== FA 23:0 ==

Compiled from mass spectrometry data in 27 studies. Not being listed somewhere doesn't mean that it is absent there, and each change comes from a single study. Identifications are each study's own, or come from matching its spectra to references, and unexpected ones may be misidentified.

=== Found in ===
  blood plasma (Homo sapiens)  6 studies
  blood serum (Homo sapiens)  5 studies
  ear skin (Mus musculus)  2 studies
  feces (Mus musculus)  2 studies
  liver (Mus musculus)  2 studies
  basal ganglia (Mus musculus)  2 studies
  cerebellum (Mus musculus)  2 studies
  cerebral cortex (Mus musculus)  2 studies
  hippocampus (Mus musculus)  2 studies
  hypothalamus (Mus musculus)  2 studies
  medulla (Mus musculus)  2 studies
  midbrain (Mus musculus)  2 studies
  olfactory bulb (Mus musculus)  2 studies
  pons (Mus musculus)  2 studies
  thalamus (Mus musculus)  2 studies
  bulb (Allium sativum)  1 study
  fruit (Fragaria x ananassa)  1 study
  whole body (Haemonchus contortus)  1 study
  keratinocytes (Homo sapiens)  1 study
  fibroblasts (Homo sapiens)  1 study
  liver (Homo sapiens)  1 study
  urine (Homo sapiens)  1 study
  feces (Homo sapiens)  1 study
  blood (Homo sapiens)  1 study
  mammary epithelial stem-like cells (Homo sapiens)  1 study
  leaf (Lactuca sativa)  1 study
  fruit (Malus domestica)  1 study
  brain (Mesocricetus auratus)  1 study
  adrenal gland (Mus musculus)  1 study
  brain (Mus musculus)  1 study
  brown adipose tissue (Mus musculus)  1 study
  kidney (Mus musculus)  1 study
  skeletal muscle (Mus musculus)  1 study
  small intestine (Mus musculus)  1 study
  blood serum (Mus musculus)  1 study
  leaf (Ocimum basilicum)  1 study
  blood plasma (Rattus norvegicus)  1 study

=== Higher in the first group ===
  cerebral cortex of male and female C57BL/6NCrl mice; 16 weeks vs 3 weeks old: 1.5× (n=16)
  feces of female C57BL/6J mice bearing subcutaneous tumors; high-cellulose purified diet vs low-fiber purified diet, both with anti-PD-1: 2× (n=6)
  feces of female C57BL/6J mice bearing subcutaneous tumors; high-cellulose purified diet with 1.9% inulin vs low-fiber purified diet, both with anti-PD-1: 2× (n=6)
  feces of female C57BL/6J mice bearing subcutaneous tumors; high-cellulose purified diet with 8% inulin vs low-fiber purified diet, both with anti-PD-1: 1.7× (n=6)

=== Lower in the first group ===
  serum of adults; type 2 diabetes mellitus vs healthy control: 2.1× (n=100)
  kidney of 8-10 week old male C57BL/6J mice; Fads2 knockout vs wild type: 1.6× (n=3)

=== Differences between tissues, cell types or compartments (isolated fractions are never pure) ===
  Mus musculus; cerebellum vs cerebral cortex, both 16 weeks old: 1.9× lower (n=16)